## Danio rerio gcdhb – Glutaryl-CoA dehydrogenase b

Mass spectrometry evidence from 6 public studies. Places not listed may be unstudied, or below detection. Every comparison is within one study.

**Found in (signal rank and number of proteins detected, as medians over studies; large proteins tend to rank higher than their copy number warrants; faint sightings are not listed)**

liver; no. 390 of 3000 (2 studies, 360 to 420)
PAC2 cells; no. 780 of 6400 (1 study)
larva; no. 1300 of 6000 (1 study)
sperm; no. 1700 of 4700 (1 study)
larval trunk; no. 1900 of 5700 (1 study)

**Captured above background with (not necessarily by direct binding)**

AHA-labeled (4 mM, 48 h) vs unlabeled control [BONCAT (DBCO-agarose click) pull-downs from whole zebrafish larvae]: 3.6x (n=3)